Polypyrimidine tract-binding protein, putative (PF3D7_0606500) in Plasmodium falciparum

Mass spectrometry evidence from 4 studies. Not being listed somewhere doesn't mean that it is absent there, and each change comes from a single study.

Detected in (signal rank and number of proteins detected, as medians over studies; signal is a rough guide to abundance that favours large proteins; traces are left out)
• gametocytes; no. 1200 of 4300 (1 study)
• cultured cells; no. 1200 of 3800 (2 studies, 980 to 1400)
• asexual blood stage (Plasmodium falciparum with Homo sapiens); no. 2300 of 5900 (1 study)
• cultured cells (Plasmodium falciparum with Homo sapiens); no. 1700 of 2500 (1 study)